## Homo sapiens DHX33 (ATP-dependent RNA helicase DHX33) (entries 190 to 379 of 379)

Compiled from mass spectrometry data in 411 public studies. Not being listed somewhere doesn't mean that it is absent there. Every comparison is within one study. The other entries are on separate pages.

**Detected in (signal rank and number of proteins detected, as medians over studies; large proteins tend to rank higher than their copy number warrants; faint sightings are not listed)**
colon cancer cells: #3900 of 6100 (1 study)
MCF-7 cells: #4300 of 7400 (11 studies, middle half 3400 to 4400)
CD4+ CAR-T cells: #3600 of 5100 (1 study)
luminal progenitor cells: #3800 of 5800 (1 study)
HEK293T cells (Homo sapiens with Severe acute respiratory syndrome coronavirus 2): #3600 of 5200 (1 study)
lentoid bodies: #4700 of 8700 (1 study)
IMR-90 cells: #4300 of 7500 (1 study)
lymphoma cell lines: #4800 of 9100 (1 study)
HFFF-TERT fibroblasts (Homo sapiens with Human betaherpesvirus 5): #4000 of 6200 (1 study)
VCaP cells: #4300 of 7100 (1 study)
EOL-1 cells: #3900 of 5900 (1 study)
gastric cancer cell lines: #4500 of 7500 (1 study)
PL-21 cells: #3900 of 5700 (1 study)
A549-hACE2 cells (Homo sapiens with Severe acute respiratory syndrome coronavirus 2): #4200 of 6700 (1 study)
MCF10A cells: #4400 of 7300 (4 studies, 2700 to 5300)
HaCaT cells: #4800 of 8400 (3 studies, 3300 to 5700)
mobilized peripheral blood CD34+ cells: #4700 of 8300 (1 study)
KG-1a cells: #4000 of 6000 (1 study)
OCI-AML5 cells: #4000 of 5900 (1 study)
NB4 cells: #4100 of 6000 (1 study)
T24 cells: #4600 of 7700 (2 studies, 2900 to 6400)
A549-hACE2 cells: #4300 of 6700 (1 study)
BT-20 cells: #4800 of 8100 (1 study)
T47D cells: #4100 of 5900 (3 studies, 2900 to 4200)
U1 cells (Homo sapiens with Human immunodeficiency virus 1): #4300 of 6400 (1 study)
MM6 cells: #4100 of 5900 (1 study)
Hep3B2.1-7 cells: #4400 of 6600 (1 study)
HFFF-TERT fibroblasts (Homo sapiens with human cytomegalovirus): #4600 of 7300 (1 study)
H441 cells: #4800 of 7700 (2 studies, 4300 to 5300)
colon organoids: #4700 of 7500 (1 study)
Calu-3 cells: #4700 of 7400 (2 studies, 4500 to 5000)
SKOV3-IP1 cells: #4400 of 6300 (1 study)
cancer cell lines: #4600 of 6900 (2 studies)
GAMG cells: #4700 of 7400 (1 study)
glioblastoma cells: #5200 of 8700 (2 studies, 3800 to 6600)
brain endothelial cells: #5100 of 8500 (1 study)
leukemic stem/progenitor cells: #4900 of 7800 (1 study)
WM239A cells: #4800 of 7200 (1 study)
medulloblastoma: #5100 of 8200 (1 study)
medulloblastoma tumor: #5100 of 8300 (1 study)
HUVEC: #5300 of 8900 (2 studies, 5300 to 5400)
Calu-3 cells (Homo sapiens with Severe acute respiratory syndrome coronavirus 2): #4900 of 7500 (2 studies, 4800 to 5100)
kidney endothelial cells: #5200 of 8500 (1 study)
A-498 cells: #4900 of 7400 (1 study)
hTERT RPE-1 cells: #5000 of 7800 (2 studies, 4700 to 5400)
valve interstitial cells: #5000 of 7600 (1 study)
aortic endothelial cells: #5300 of 8600 (1 study)
MFM223 and MDA-MB-231 cells: #4800 of 6900 (1 study)
Caco-2 cells (Homo sapiens with Severe acute respiratory syndrome coronavirus 2): #5000 of 7400 (1 study)
COR-L24 cells: #5300 of 8500 (1 study)
Caco-2 cells: #5000 of 7400 (1 study)
THP-1 macrophages (Homo sapiens with Vaccinia virus): #5000 of 7200 (1 study)
neural progenitor cells: #5100 of 7500 (2 studies, 5000 to 5100)
lung endothelial cells: #5400 of 8500 (1 study)
SNU-C5 cells (Homo sapiens with Escherichia coli): #5600 of 9100 (1 study)
1BR3-hTERT cells: #5100 of 7400 (1 study)
NCI-H660 cells: #5700 of 9500 (1 study)
SNU-C5 cells: #5300 of 8000 (1 study)
ARPE-19 cells: #5400 of 8300 (1 study)
cardiac endothelial cells: #5500 of 8400 (1 study)
LNCaP cells: #5700 of 8800 (1 study)
iPSC-derived macrophages: #6000 of 9100 (1 study)
liver endothelial cells: #5800 of 8400 (1 study)
ovarian tumor: #6200 of 8900 (1 study)

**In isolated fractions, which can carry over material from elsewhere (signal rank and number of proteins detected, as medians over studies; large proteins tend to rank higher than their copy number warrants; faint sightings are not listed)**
foreskin fibroblasts, nucleus: #230 of 4500 (1 study)
Huh7 cells, nucleus: #470 of 4200 (1 study)
HEK293 cells, chromatin: #720 of 4500 (1 study)
HAP1 cells, nucleus: #680 of 2400 (1 study)
U2OS cells, chromatin: #920 of 3600 (2 studies, 850 to 1000)
HEK293T cells, REEP5-positive ER membrane vesicles: #1100 of 3700 (1 study)
fibroblasts, nucleus (Homo sapiens with Murine respirovirus): #1700 of 6600 (1 study)
fibroblasts, nucleus: #1800 of 6600 (1 study)

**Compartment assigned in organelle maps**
nucleus: NCI-H727 cells, Flp-In 293 cells, U2OS cells
nucleus, including nucleolus: HCC827 cells, MCF7 cells, NCI-H322 cells, U251 cells

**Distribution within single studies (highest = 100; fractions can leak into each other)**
SK-BR-3 cells 100, HCC1954 cells 70, MCF7 cells 62, LCC2 cells 61, down to HCC70 cells 42
HCC2157 cells 100, HCC1599 cells 89, MDA-MB-468 cells 55, MDA-MB-231 cells 47, down to SUM185PE cells 35
induced pluripotent stem cells 100, embryoid bodies 77, foreskin fibroblasts 48
G-361 cells 100, SK-MEL-3 cells 71, SK-MEL-1 cells 58, A375 cells 42, down to RPMI-7951 cells 23
ALL-PO cells 100, TANOUE cells 63, 697 cells 62, NALM-6 cells 62, down to TALL-104 cells 33
SU.86.86 cells 100, KYSE-270 cells 88, COR-L24 cells 25, TT cells 2
induced pluripotent stem cells 100, iPSC-derived endothelial cells 16, HUVEC 14
HCT116 cells 100, HEK293T cells 72, U2OS cells 70, RPE1 cells 42
HuH-1 cells 100, HLE cells 81, HepG2 cells 72, HuH-6 cells 59, down to Hep3B cells 22
BLM cells 100, Jurkat cells 95, NCI-H2030 cells 88, LPS141 cells 81, down to MCF7 cells 43
MIA PaCa-2 cells 100, PANC-1 cells 57, Panc 10.05 cells 31, SW1990 cells 30, down to HPAC cells 9
HuH-1 cells 100, HLE cells 81, HepG2 cells 71, Huh-6 cells 59, down to Hep3B cells 22
fractions of neural stem cells: nucleus 100, cytosol 42, whole 39
fractions of HEK293T cells: REEP5-positive ER membrane vesicles 100, microsomes 24, whole 12

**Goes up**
primary B cells isolated from human peripheral blood and cultured | EBV infection (2 days) vs uninfected | 2-fold (n=3)
primary B cells isolated from human peripheral blood and cultured | EBV infection (4 days) vs uninfected | 2.5-fold (n=3)
primary B cells isolated from human peripheral blood and cultured | EBV infection (7 days) vs uninfected | 2.1-fold (n=3)
primary B cells isolated from human peripheral blood and cultured | EBV infection (14 days) vs uninfected | 1.8-fold (n=3)
primary B cells isolated from human peripheral blood and cultured | EBV infection (28 days) vs uninfected | 2-fold (n=3)
colorectal carcinoma tissue vs colorectal adenoma tissue | colorectal cancer vs adenoma | 1.5-fold (n=30)
human HMC3 microglial cells | narciclasine (24 h) vs DMSO | 1.8-fold (n=3)
human HT-1080 cells | NCGC-6782 (1 µM, 24 h) vs DMSO | 1.5-fold (n=4)
human induced pluripotent stem cells 201B7 vs human dermal fibroblasts HDF1388 in culture | iPSC 201B7 vs parental dermal fibroblasts | 4.9-fold (n=3)
human Ff-I01 iPSCs differentiated into hepatocyte-like cells in 2D culture | day 7 of differentiation vs day 0 iPSCs | 1.4-fold (n=3)
IL-2 expanded human MAIT cells isolated from blood and cultured | stimulation (anti-CD3/CD28, IL-12, IL-18, 18 h) vs IL-2 only | 1.9-fold (n=4)
human MDA-MB-435 cells | CPYPP (10 µM, 24 h) vs untreated | 2-fold (n=2)
in vitro differentiated human SGBS adipocytes | 10 µM TBBPA vs DMSO (8 days) | 2.5-fold (n=4)
in vitro differentiated human SGBS adipocytes | 10 µM TCBPA vs DMSO (8 days) | 2.5-fold (n=4)
human U251 glioblastoma cells | 10 µM ALGERNON (72 h) vs untreated | 1.7-fold (n=3)

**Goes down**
human 22Rv1 prostate cancer cells | PeS-9 (4 µM, 48 h) vs DMSO vehicle | 1.8-fold (n=3)
human A431 epidermoid carcinoma cells | gefitinib (48 h) vs untreated, both with control siRNA | 1.3-fold (n=3)
10-week cortical organoids differentiated from human induced pluripotent stem cells vs human induced pluripotent stem cells (UCLiOO017-A-1 line) | cortical organoids (IDMA medium) vs undifferentiated iPSCs | quantified only in iPSC (n=3)
human neural stem cells differentiated in culture for 14 days vs human neural stem cells in culture | 14 days of differentiation (PBS) vs undifferentiated | 1.8-fold (n=3)
embryoid bodies differentiated from human H9 embryonic stem cells vs human H9 embryonic stem cells | embryoid body differentiation vs undifferentiated stem cells | 1.3-fold (n=3)
embryoid bodies differentiated from human HS980 embryonic stem cells vs human HS980 embryonic stem cells | embryoid body differentiation vs undifferentiated stem cells | 1.6-fold (n=3)
FACS-sorted erythroid cells from in vitro differentiation of human CD34+ hematopoietic stem and progenitor cells | polychromatophilic stage vs late basophilic stage | 1.6-fold (n=4)
human EW-7 Ewing sarcoma cells with doxycycline-inducible EWSR1-FLI1 shRNA | doxycycline-induced EWSR1-FLI1 knockdown vs untreated | 2.5-fold (n=3)
human HCC827 lung adenocarcinoma cells | gefitinib-resistant HCC827/GR vs parental HCC827 | 2.5-fold (n=3)
human HEK293T cells | chronic heat stress 39 °C for 4 days vs 37 °C, Hsp90α knockout | 1.9-fold (n=3)
human HEK293T cells | chronic heat stress 39 °C for 4 days vs 37 °C, Hsp90β knockout | 1.6-fold (n=3)
CD34-positive hematopoietic stem cells from mobilized peripheral blood of healthy donors, expanded in vitro | 14 days on 3D PDMS scaffolds vs day 0 | 1.7-fold (n=4)
proliferative early-passage human IMR90 lung fibroblasts | Inflachromene (5 days) vs untreated | 1.6-fold (n=3)
proliferative early-passage human IMR90 lung fibroblasts | DMAG-17 (3 days) vs untreated | 2-fold (n=3)
proliferative early-passage human IMR90 lung fibroblasts | serum starvation (0.01% FBS, 1 day) vs complete medium | 1.7-fold (n=3)
induced hepatocytes differentiated from human iPSCs in culture vs human induced pluripotent stem cells | induced hepatocytes vs iPSCs, both control | 4.5-fold (n=5)
human hiPSC-derived Ngn2-induced neurons vs human hiPSCs | Ngn2-induced neurons (18 days) vs hiPSCs | 2.8-fold (n=2)
H9 human embryonic stem cells differentiating into induced neurons by NGN2 induction | day 1 vs day 0 of neuronal differentiation | 1.8-fold (n=2)
H9 human embryonic stem cells differentiating into induced neurons by NGN2 induction | day 2 vs day 0 of neuronal differentiation | 2.6-fold (n=2)
H9 human embryonic stem cells differentiating into induced neurons by NGN2 induction | day 4 vs day 0 of neuronal differentiation | 2.6-fold (n=2)
H9 human embryonic stem cells differentiating into induced neurons by NGN2 induction | day 6 vs day 0 of neuronal differentiation | 3.2-fold (n=2); this study has 3 more such comparisons
human iPSC-derived cells carrying doxycycline-inducible NGN2, cultured feeder-free | day 7 of neuronal induction vs undifferentiated iPSCs | 4.6-fold (n=3)
human iPSC-derived cells carrying doxycycline-inducible NGN2, cultured feeder-free | day 14 of neuronal induction vs undifferentiated iPSCs | 4.3-fold (n=3)
human iPSC-derived cardiomyocytes | day 60 vs day 5 of maturation, wild type | 10-fold (n=3)
human iPSC-derived cardiomyocytes | day 60 vs day 5 of maturation, cTnC D65A mutant | 6.4-fold (n=3)
human iPSC-derived endothelial cells vs human induced pluripotent stem cells | iPSC-derived endothelial cells (day 21) vs undifferentiated iPSCs | 5.4-fold (n=3)
human induced pluripotent stem cells differentiated into keratinocytes in culture | day 17 of differentiation vs day 0 | 4-fold (n=5)
human KOLF2.1J iPSCs differentiated into neurons in culture | day 3 of neuronal differentiation vs undifferentiated iPSCs | 1.6-fold (n=5)
human KOLF2.1J iPSCs differentiated into neurons in culture | day 7 of neuronal differentiation vs undifferentiated iPSCs | 4-fold (n=5)
human KOLF2.1J iPSCs differentiated into neurons in culture | day 10 of neuronal differentiation vs undifferentiated iPSCs | 3.7-fold (n=5)
human KOLF2.1J iPSCs differentiated into neurons in culture | day 14 of neuronal differentiation vs undifferentiated iPSCs | 5.7-fold (n=5); this study has 2 more such comparisons
human NGN3-inducible iPSC-derived neurons (NGN3m line) differentiated in culture | day 1 vs day 0 of doxycycline-induced NGN3 differentiation | 1.7-fold (n=3)
human NGN3-inducible iPSC-derived neurons (NGN3m line) differentiated in culture | day 3 vs day 0 of doxycycline-induced NGN3 differentiation | quantified only in Day 0 (n=3)
human Ff-I01 iPSCs differentiated into hepatocyte-like cells in 2D culture | day 17 of differentiation vs day 0 iPSCs | 1.7-fold (n=2)
human Ff-I01 iPSCs differentiated into hepatocyte-like cells in 2D culture | day 21 of differentiation vs day 0 iPSCs | 1.8-fold (n=3)
human K029A melanoma cells | chronic BRAF-inhibitor resistant vs parental, both DMSO-treated | 1.4-fold (n=3)
chronically BRAF-inhibitor adapted human K029A melanoma cells | pitavastatin (24 h) vs DMSO, in LacZ-expressing cells | 1.3-fold (n=3)
human LNCaP cells grown in charcoal-stripped serum medium | 10 nM R1881 vs ethanol vehicle | 2.1-fold (n=3)
soluble nuclear fraction of human MB135 myoblasts with inducible PABPN1 Ala16 | doxycycline-induced expanded PABPN1 (Ala16) vs vehicle | 1.6-fold (n=3)
human MCF10A cells | TGF-β1 (10 days) vs untreated | 1.4-fold (n=2)
human MCF7 breast cancer cells | STARD7 shRNA knockdown vs control shRNA | 2.4-fold (n=3)
human MCF7 breast cancer cells | long-term estrogen-deprived (LTED) cells in their own estrogen-free medium vs parental cells in normal medium | 2-fold (n=3)
human MDA-MB-231 breast cancer cells | palbociclib (7 days) vs DMSO, in serum-containing medium | 2.1-fold (n=2)
human MDA-MB-231 breast cancer cells | palbociclib (7 days) vs DMSO, serum-free medium for the last 24 h | 1.6-fold (n=3)
human MOLM-14 acute myeloid leukemia cells | crenolanib plus HPI-1 combination vs DMSO control | 1.3-fold (n=3)
human PANC-1 pancreatic cancer cells | RMC-7977 (168 h) vs DMSO | 1.8-fold (n=3)
human PaTu-8902 pancreatic cancer cells | 5 uM brequinar (24 h) vs DMSO | 1.5-fold (n=3)
human PaTu-8902 pancreatic cancer cells | 500 nM brequinar (7 days) vs DMSO | 1.5-fold (n=3)
human PaTu-8902 pancreatic cancer cells | 5 uM brequinar (7 days) vs DMSO | 2-fold (n=3)
human PaTu-8988T pancreatic cancer cells | 5 uM brequinar (24 h) vs DMSO | 1.5-fold (n=3)
human ReNcell neural stem cells differentiated into neurons | day 3 vs day 0 of neuronal induction, 2D culture | 2.4-fold (n=2)
human ReNcell neural stem cells differentiated into neurons | day 8 vs day 0 of neuronal induction, 2D culture | 2.6-fold (n=2)
human ReNcell neural stem cells differentiated into neurons | day 18 vs day 0 of neuronal induction, 2D culture | 2.2-fold (n=2)
human ReNcell neural stem cells differentiated into neurons | day 3 vs day 0 of neuronal induction, 3D culture | 1.7-fold (n=2)
human ReNcell neural stem cells differentiated into neurons | day 8 vs day 0 of neuronal induction, 3D culture | 1.3-fold (n=2)
human SEM B-cell acute lymphoblastic leukemia cells carrying an auxin-inducible degron on CTCF | CTCF degradation by IAA (48 h) vs untreated | 1.4-fold (n=3)
human SH-SY5Y neuroblastoma cells | differentiation for 10 days vs undifferentiated, wild type | 1.6-fold (n=3)
human SK-HEP-1 hepatocellular carcinoma cells | 3D culture vs 2D culture | 1.5-fold (n=4)
human pluripotent stem cells differentiating into cerebral organoids | 8 days vs 0 min of differentiation | 1.4-fold (n=4)
human SW1222 colorectal cancer cells | hypoxia vs normoxia, both at pH 7.4 | 1.6-fold (n=3)
PMA-differentiated human THP-1 macrophages vs human THP-1 cells | PMA-differentiated M0 macrophages vs undifferentiated THP-1 monocytes | 1.9-fold (n=3)
human naive pluripotent stem cells differentiated in 2D culture toward trophectoderm | 2% DMSO vs N2B27 medium without DMSO | 1.5-fold
human U-2 OS osteosarcoma cells | 39 °C vs 37 °C in non-silencing control cells | quantified only in control 37 °C (n=4)
human U937 promonocytic cells | prostratin vs untreated | 1.3-fold (n=3)
human U937 promonocytic cells | DON plus prostratin vs untreated | 1.4-fold (n=3)
human VCaP prostate cancer cells after 2 days in hormone-deprived medium | 1 nM R1881 for 28 h vs DMSO | 1.5-fold (n=3)

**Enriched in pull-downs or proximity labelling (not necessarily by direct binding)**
streptavidin pull-downs of BioID-labelled proteins from human Flp-In T-REx 293 cells | RPAP3 BioID vs EGFP BioID, starvation | 2-fold (n=3)
tagged-bait pull-downs from human Flp-In T-REx 293 cells | ADAR1 p110 wild-type bait vs GFP control bait, no interferon | quantified only in p110 WT untreated (n=3)
tagged-bait pull-downs from human Flp-In T-REx 293 cells | ADAR1 p150 wild-type bait vs GFP control bait, no interferon | quantified only in p150 WT untreated (n=2)
tagged-bait pull-downs from human Flp-In T-REx 293 cells | ADAR1 p110 wild-type bait vs GFP control bait, interferon treated | quantified only in p110 WT IFN (n=3)
tagged-bait pull-downs from human Flp-In T-REx 293 cells | ADAR1 p150 wild-type bait vs GFP control bait, interferon treated | quantified only in p150 WT IFN (n=3)
anti-GFP pull-downs from human HEK293 cells expressing ZCCHC4-GFP vs anti-GFP pull-downs from human HEK293 cells expressing GFP | ZCCHC4-GFP pull-down vs GFP alone | quantified only in ZCCHC4-GFP (n=6)
anti-Strep pull-downs from human HEK293 Flp-In T-REx cells inducibly expressing SH-tagged bait | SH-SZT2 pull-down (starved) vs SH-GFP pull-down | 8.4-fold (n=6)
streptavidin pull-downs of biotinylated proteins from human RKO cells expressing TurboID-TRIM52 vs streptavidin pull-downs of biotinylated proteins from human RKO cells expressing TurboID-EGFP | TurboID-TRIM52 pull-down vs TurboID-EGFP pull-down, both with epoxomicin | 2.9-fold (n=3)
anti-HA pull-downs from human SK-N-BE2 neuroblastoma cells expressing HA-tagged proteins | HA-NPHP4 S862N pull-down vs HA-GFP alone | quantified only in NPHP4 S862N (n=4)

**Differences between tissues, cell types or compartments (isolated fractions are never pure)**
Homo sapiens CD4+ T cells | nucleus vs cytosol, resting cells | 5.5-fold higher (n=3)
Homo sapiens cultured cells | nucleus vs cytoplasm in mock-infected cells | quantified only in mock nucleus (n=4)
laser-microdissected epithelial cells from human fallopian tube lesions and high-grade serous carcinoma | FOXJ1-positive vs FOXJ1-negative epithelium | 1.6-fold lower (n=25)
Homo sapiens | fibroblasts vs iPSCs | 2-fold lower (n=3)
Homo sapiens | foreskin fibroblasts vs H9 embryonic stem cells | 1.4-fold lower (n=3)
Homo sapiens | foreskin fibroblasts vs HS980 embryonic stem cells | 1.3-fold lower (n=3)
Homo sapiens foreskin fibroblasts | nuclear vs cytoplasmic fraction, mock-infected | quantified only in Nucleus mock (n=3)
Homo sapiens HEK293F cells | nuclear fraction vs cytoplasmic fraction | quantified only in nucleus input (n=4)
human HEK293T cells expressing cleavable epitope-tagged REEP5 | microsomes vs cell lysate | 2-fold higher (n=3)
Homo sapiens | HUVECs vs iPSCs | 5.8-fold lower (n=3)
human neural stem cells | nucleus vs whole cell input | 2.6-fold higher (n=4)
human neural stem cells | nucleus vs cytosol | 2.4-fold higher (n=4)